# CHLRE_07g344550v5 (Phosphoglycerate dehydrogenase) in Chlamydomonas reinhardtii

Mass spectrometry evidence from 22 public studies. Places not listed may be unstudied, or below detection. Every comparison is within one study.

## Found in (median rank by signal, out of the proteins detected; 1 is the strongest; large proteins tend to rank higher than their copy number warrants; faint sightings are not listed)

* cultured cells	no. 370 of 2600 (19 studies, middle half 300 to 450)

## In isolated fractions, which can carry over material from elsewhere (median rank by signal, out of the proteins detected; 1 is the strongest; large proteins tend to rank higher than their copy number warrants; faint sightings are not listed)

* cultured cells, membranes	no. 310 of 1800 (1 study)
* cultured cells, thylakoids	no. 440 of 2200 (1 study)

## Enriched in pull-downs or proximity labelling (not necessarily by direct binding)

* anti-HA pull-downs of plastid ribosomes (uL5c-HA) from Chlamydomonas reinhardtii CC-1690 cells vs anti-HA pull-downs from Chlamydomonas reinhardtii CC-1690 cells without HA-tagged protein; uL5c-HA pull-down vs untagged control, both after 15 min at 40 °C: 6.6x (n=3)
* anti-HA pull-downs of plastid ribosomes (uL5c-HA) from Chlamydomonas reinhardtii CC-1690 cells vs anti-HA pull-downs from Chlamydomonas reinhardtii CC-1690 cells without HA-tagged protein; uL5c-HA pull-down vs untagged control, both after 180 min at 40 °C: 32x (n=3)